Title: Cysteine and glycine-rich protein 1 (CSRP1) in Homo sapiens (entries 1 to 251 of 1259)

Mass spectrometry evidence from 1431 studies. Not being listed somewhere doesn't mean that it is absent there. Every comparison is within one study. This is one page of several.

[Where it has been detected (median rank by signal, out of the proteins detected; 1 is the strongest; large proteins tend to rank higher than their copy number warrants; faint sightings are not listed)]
femoral artery | #16 of 3600 (1 study)
colon submucosa/wall | #17 of 3000 (1 study)
prostate | #17 of 2500 (5 studies, 11 to 660)
seminal vesicle | #19 of 1800 (1 study)
HFF-1 cells (Homo sapiens with Monkeypox virus) | #36 of 3000 (1 study)
thoracic aorta | #66 of 6800 (1 study)
appendix | #40 of 2000 (1 study)
Hs68 cells | #31 of 1200 (1 study)
infrarenal aorta | #46 of 2300 (1 study)
menstrual blood-derived mesenchymal stem cells | #49 of 1300 (1 study)
lung microvascular endothelial cells | #97 of 4600 (1 study)
dorsolateral prefrontal cortex | #77 of 2800 (1 study)
SK-MEL-147 cells | #130 of 8000 (1 study)
dental pulp stem cells | #100 of 4400 (1 study)
HUVEC | #120 of 6000 (7 studies, 73 to 800)
pancreatic tumor | #110 of 5100 (4 studies, 58 to 160)
outer foreskin | #43 of 600 (1 study)
hTERT-BJ-5ta fibroblasts | #86 of 2300 (1 study)
KURAMOCHI cells | #140 of 5100 (1 study)
HFF-1 cells | #140 of 4700 (4 studies, 27 to 760)
cholangiocytes | #180 of 7500 (1 study)
cytotrophoblast progenitor cells | #110 of 2900 (1 study)
metastatic pancreatic ductal adenocarcinoma tumor | #180 of 7000 (1 study)
spleen | #120 of 3200 (1 study)
QH cells | #130 of 3500 (1 study)
medulla oblongata | #120 of 2900 (1 study)
bone marrow mesenchymal stromal cells | #160 of 4800 (2 studies, 110 to 210)
SGBS preadipocytes | #120 of 2600 (1 study)
umbilical artery | #53 of 500 (1 study)
BLM cells | #210 of 7700 (1 study)
endometrium | #150 of 4000 (1 study)
AC16 cells (Homo sapiens with Severe acute respiratory syndrome coronavirus 2) | #160 of 4400 (1 study)
colon | #160 of 4300 (9 studies, middle half 95 to 570)
PANC-1 and stellate cell co-culture | #120 of 2200 (1 study)
hippocampus | #160 of 4100 (3 studies, 140 to 260)
head and neck squamous cell carcinoma tumor | #240 of 9200 (1 study)
bronchial epithelial cells (Homo sapiens with Severe acute respiratory syndrome coronavirus 2) | #190 of 5400 (1 study)
meibomian gland carcinoma cells | #160 of 3800 (1 study)
inner foreskin | #62 of 580 (1 study)
arterial media | #67 of 670 (1 study)
platelets | #150 of 3100 (7 studies, 69 to 330)
BT40 cells | #180 of 4600 (1 study)
fibroblastic foci | #120 of 2000 (2 studies, 110 to 130)
coronary artery smooth muscle cells | #160 of 3600 (2 studies, 140 to 180)
Ewing sarcoma cells | #230 of 7300 (1 study)
TT cells | #250 of 8100 (1 study)
lung | #160 of 3100 (11 studies, middle half 93 to 420)
trigeminal ganglion | #140 of 2300 (1 study)
cardiac fibroblasts | #160 of 3200 (2 studies, 140 to 180)
olfactory mucosa | #160 of 3300 (1 study)
osteoblasts | #240 of 7100 (1 study)
luminal progenitor cells | #220 of 5800 (1 study)
blood platelets | #130 of 1900 (3 studies, 89 to 530)
pancreatic tumor stroma | #130 of 1900 (1 study)
MD55A3 cells | #270 of 7700 (1 study)
olfactory bulb | #170 of 3000 (2 studies, 160 to 180)
ileum | #180 of 3500 (1 study)
ECRF24 cells | #180 of 3300 (1 study)
HMEC-1 cells | #180 of 3300 (1 study)
bronchial epithelial cells (Homo sapiens with Severe acute respiratory syndrome-related coronavirus) | #230 of 5400 (1 study)
germinal vesicle oocytes | #250 of 6000 (1 study)
SK-N-SH cells (Homo sapiens with Severe acute respiratory syndrome coronavirus 2) | #220 of 4600 (1 study)
anus | #160 of 2600 (1 study)
hTERT RPE-1 cells | #280 of 7100 (3 studies, 200 to 590)
KGN cells | #210 of 4100 (3 studies, 150 to 270)
brainstem | #210 of 4000 (1 study)
NCI-H660 cells | #320 of 9500 (1 study)
RPTEC/TERT1 cells | #190 of 3300 (2 studies, 160 to 220)
cartilage chondrocytes | #190 of 3100 (1 study)
middle temporal gyrus | #190 of 3200 (1 study)
HUVEC-CS cells | #260 of 5900 (1 study)
bone marrow mesenchymal progenitor cells | #200 of 3500 (1 study)
sensorimotor cortex | #190 of 3200 (1 study)
intestine | #170 of 2400 (2 studies, 54 to 280)
paraganglioma | #200 of 3500 (1 study)
tumor | #270 of 6200 (1 study)
visceral adipose tissue | #170 of 2300 (3 studies, 170 to 1000)
articular chondrocytes | #230 of 4000 (2 studies, 17 to 440)
coronary artery endothelial cells | #230 of 3900 (4 studies, 53 to 320)
glomerulus | #160 of 1800 (5 studies, 63 to 180)
2-cell embryo | #290 of 6100 (1 study)
HPNE cells | #260 of 4900 (1 study)
carotid artery | #130 of 1200 (2 studies)
iPSC-derived astrocytes (Homo sapiens with JC polyomavirus) | #330 of 7600 (1 study)
Merkel cell carcinoma xenograft tumor (Homo sapiens with Mus musculus) | #390 of 11000 (1 study)
kidney tubular epithelial cells | #360 of 9200 (1 study)
medulla-derived Silk-Ovarioids | #91 of 580 (1 study)
glomeruli | #130 of 1200 (4 studies, 47 to 240)
colon mucosa | #230 of 3700 (4 studies, 73 to 410)
occipital cortex | #240 of 3800 (1 study)
left atrium | #290 of 5300 (1 study)
cortex-derived Silk-Ovarioids | #95 of 580 (1 study)
myoblasts | #200 of 2700 (2 studies)
mesenchymal stem cells | #280 of 4800 (4 studies, 140 to 600)
MRC-5 cells (Homo sapiens with Simian adenovirus Y25 with Severe acute respiratory syndrome coronavirus 2) | #310 of 5900 (1 study)
DAOY cells | #310 of 5900 (2 studies, 170 to 450)
synovial membrane | #340 of 7000 (1 study)
aortic valve | #260 of 3800 (1 study)
endothelial colony forming cells | #380 of 8300 (1 study)
myoblasts (Homo sapiens with Zika virus) | #240 of 3300 (1 study)
HFFF2 cells | #340 of 6700 (1 study)
A549-ACE2 cells (Homo sapiens with Severe acute respiratory syndrome-related coronavirus) | #320 of 5700 (1 study)
HT-1080 cells | #300 of 5000 (5 studies, 100 to 710)
dermal lymphatic endothelial cells | #290 of 4600 (1 study)
mature scar | #160 of 1400 (1 study)
white matter | #190 of 2000 (6 studies, 76 to 670)
myotubes | #210 of 2500 (3 studies, 48 to 1200)
SK-N-SH cells (Homo sapiens with Japanese encephalitis virus) | #240 of 3200 (1 study)
kidney perfusate | #76 of 310 (1 study)
melanoma | #370 of 7300 (3 studies, 330 to 1100)
parietal cortex | #260 of 3700 (1 study)
SNU-387 cells | #350 of 6300 (2 studies, 240 to 460)
neuroepithelial stem cells | #250 of 3200 (1 study)
microglia | #370 of 7200 (1 study)
high-grade glioma | #260 of 3500 (2 studies, 160 to 360)
iPSC-derived myoblasts | #330 of 5700 (1 study)
NCI-H2030 cells | #330 of 5600 (2 studies, 81 to 590)
intracranial artery | #92 of 420 (1 study)
LM3 cells | #330 of 5300 (1 study)
fibroblasts (Homo sapiens with Murine respirovirus) | #380 of 7300 (1 study)
glioblastoma tumor | #250 of 3100 (1 study)
3D bone model | #260 of 3300 (1 study)
blood outgrowth endothelial cells | #420 of 8300 (1 study)
SK-N-SH cells (Homo sapiens with West Nile virus) | #260 of 3200 (1 study)
prostate cancer organoids | #390 of 7100 (1 study)
frontal cortex | #280 of 3500 (6 studies, 82 to 600)
adrenal gland | #370 of 6300 (3 studies, 120 to 1000)
SUM159PT cells | #350 of 5600 (6 studies, 190 to 930)
oral squamous cell carcinoma | #320 of 4600 (1 study)
sural nerve | #140 of 920 (1 study)
temporal lobe | #290 of 3800 (1 study)
skin | #260 of 2900 (13 studies, middle half 210 to 390)
breast lobules | #150 of 900 (1 study)
cerebral cortex | #360 of 5500 (5 studies, 160 to 730)
143B cells | #330 of 4500 (1 study)
uterosacral ligament | #150 of 870 (1 study)
BeWo b30 cells | #320 of 4000 (1 study)
MRC-5 cells | #300 of 3500 (3 studies, 160 to 510)
hepatic stellate cells | #400 of 6400 (1 study)
temporal artery | #320 of 4200 (1 study)
SK-N-SH cells | #290 of 3300 (1 study)
LX-2 cells | #430 of 7300 (2 studies, 190 to 670)
hCMEC/D3 cells | #380 of 5500 (2 studies, 330 to 420)
brain | #340 of 4500 (4 studies, 320 to 460)
WI-38 cells | #260 of 2500 (1 study)
colorectal tumor | #330 of 4000 (5 studies, 110 to 520)
carotid atherosclerotic plaque | #280 of 3000 (2 studies, 270 to 300)
coronary artery | #150 of 880 (1 study)
BJ fibroblasts | #260 of 2500 (1 study)
HFFF-TERT fibroblasts | #430 of 6900 (2 studies, 370 to 500)
HFFF-TERT fibroblasts (Homo sapiens with Vaccinia virus) | #440 of 6900 (2 studies, 370 to 500)
NCH82 cells | #270 of 2600 (1 study)
dermis | #220 of 1800 (2 studies, 180 to 260)
mesangial cells | #440 of 6800 (1 study)
gastric tumor stroma | #210 of 1500 (1 study)
placental villi (Homo sapiens with Zika virus) | #300 of 3200 (1 study)
lung tumor | #370 of 4700 (5 studies, 160 to 1200)
foreskin fibroblasts | #300 of 3000 (3 studies, 48 to 710)
bone marrow stromal cells | #290 of 2800 (2 studies, 53 to 530)
liver metastasis | #460 of 7000 (1 study)
low-grade serous ovarian carcinoma cell lines | #410 of 5500 (1 study)
OCI cells | #300 of 2900 (1 study)
abdominal aorta | #140 of 600 (1 study)
blastocyst | #430 of 5800 (1 study)
AC16 cells | #460 of 6500 (2 studies, 400 to 510)
placental villi | #320 of 3200 (1 study)
umbilical vein endothelial cells | #370 of 4100 (6 studies, 77 to 1200)
cardiac endothelial cells | #530 of 8400 (1 study)
adipose-derived stem cells | #320 of 3100 (1 study)
skin tumor | #350 of 3500 (2 studies, 300 to 390)
peripheral nerve | #120 of 450 (1 study)
kidney cortex | #400 of 4600 (2 studies, 170 to 630)
dermal fibroblasts | #430 of 5300 (10 studies, middle half 240 to 530)
olfactory neuroepithelial cells | #320 of 2900 (1 study)
dentate gyrus | #410 of 4900 (1 study)
lymph node | #260 of 2000 (1 study)
jejunal mucosa | #470 of 6400 (1 study)
podocytes | #310 of 2700 (2 studies, 100 to 510)
occipital artery | #400 of 4200 (1 study)
OVSAHO cells | #430 of 5000 (1 study)
anterior lens capsule | #450 of 5500 (1 study)
A549 cells (Homo sapiens with Severe acute respiratory syndrome coronavirus 2) | #390 of 4100 (4 studies, 53 to 540)
ovarian tumor | #520 of 7300 (3 studies, 480 to 690)
WM239A cells | #520 of 7200 (1 study)
ES-2 cells | #430 of 4800 (1 study)
ovarian carcinoma | #410 of 4400 (1 study)
BxPC-3 cells | #360 of 3300 (3 studies, 200 to 360)
LS180 cells | #650 of 11000 (1 study)
premotor cortex | #380 of 3700 (1 study)
C-28/I2 cells | #390 of 3800 (1 study)
RD cells | #550 of 7700 (2 studies, 130 to 970)
A549 cells (Homo sapiens with Influenza B virus) | #460 of 5300 (1 study)
ovary | #380 of 3600 (2 studies, 180 to 580)
NCI-H1650 cells | #370 of 3300 (1 study)
placenta barrier model | #540 of 7000 (1 study)
prostate tumor xenograft | #250 of 1500 (1 study)
U-87 MG cells | #560 of 7400 (3 studies, 470 to 910)
SK-BR-3 cells | #480 of 5600 (3 studies, 120 to 920)
substantia nigra | #370 of 3200 (4 studies, 290 to 620)
astrocytes | #410 of 4000 (3 studies, 320 to 1100)
RERF-LC-KJ cells | #370 of 3300 (1 study)
lung alveoli | #270 of 1700 (1 study)
internal thoracic artery endothelial cells | #360 of 3000 (1 study)
pancreatic tumor epithelium | #370 of 3200 (1 study)
SK-MEL-2 cells | #530 of 6600 (1 study)
trophectoderm stem cells | #360 of 3000 (1 study)
LPS141 cells | #540 of 6600 (1 study)
HaCaT cells (Homo sapiens with Human alphaherpesvirus 1) | #510 of 5800 (1 study)
brain endothelial cells | #620 of 8500 (1 study)
A673 cells | #510 of 5900 (2 studies, 450 to 580)
lung endothelial cells | #620 of 8500 (1 study)
bone marrow-derived mesenchymal stromal cells | #170 of 650 (1 study)
kidney | #370 of 3000 (9 studies, middle half 280 to 450)
OVCAR-8 cells | #530 of 6000 (3 studies, 480 to 910)
H460 cells | #370 of 3000 (1 study)
liver endothelial cells | #620 of 8400 (1 study)
meninges | #360 of 2800 (2 studies, 47 to 670)
SaOS-2 cells | #500 of 5400 (2 studies, 470 to 540)
cervical squamous cell carcinoma cells | #550 of 6300 (1 study)
DKFZ-BT66 cells | #520 of 5700 (1 study)
aortic endothelial cells | #540 of 6100 (2 studies, 500 to 580)
kidney endothelial cells | #640 of 8500 (1 study)
RCC4 cells | #550 of 6300 (1 study)
T24 cells | #380 of 3000 (3 studies, 150 to 700)
A549 cells | #550 of 6200 (32 studies, middle half 390 to 790)
U251 cells | #520 of 5400 (3 studies, 420 to 1100)
OVCAR-3 cells | #610 of 7300 (3 studies, 140 to 2500)
esophageal epithelium | #360 of 2500 (1 study)
endometrial stromal cells | #260 of 1300 (1 study)
mitral valve | #310 of 1900 (2 studies, 200 to 420)
HMC3 cells | #650 of 8100 (2 studies, 550 to 750)
A549 cells (Homo sapiens with Influenza A virus) | #610 of 7100 (4 studies, 420 to 830)
nasal mucosa | #360 of 2400 (2 studies, 250 to 480)
A375R cells | #560 of 5600 (1 study)
monocyte-derived dendritic cells | #340 of 2100 (1 study)
motor cortex | #410 of 3000 (1 study)
articular cartilage | #470 of 3800 (2 studies, 320 to 620)
right atrium | #550 of 5200 (2 studies, 470 to 640)
BJ-5ta cells | #610 of 6400 (1 study)
colorectal adenoma | #550 of 5200 (2 studies, 510 to 590)
fibroblasts | #580 of 5700 (6 studies, 260 to 1300)
MCF7 and T47D cells | #660 of 7400 (1 study)
endothelial cells | #510 of 4300 (1 study)
skin fibroblasts | #480 of 3900 (10 studies, middle half 300 to 1100)
mobilized peripheral blood CD34+ cells | #700 of 8300 (1 study)
A549-ACE2 cells (Homo sapiens with Severe acute respiratory syndrome coronavirus 2) | #580 of 5700 (3 studies, 320 to 1800)
lymphoma cell lines | #740 of 9100 (1 study)
BEAS-2B cells | #560 of 5100 (2 studies, 390 to 720)
SK-HEP-1 cells | #470 of 3600 (1 study)
keratinocytes | #500 of 4100 (6 studies, 230 to 670)
CD34+ hematopoietic stem/progenitor cells | #660 of 7000 (1 study)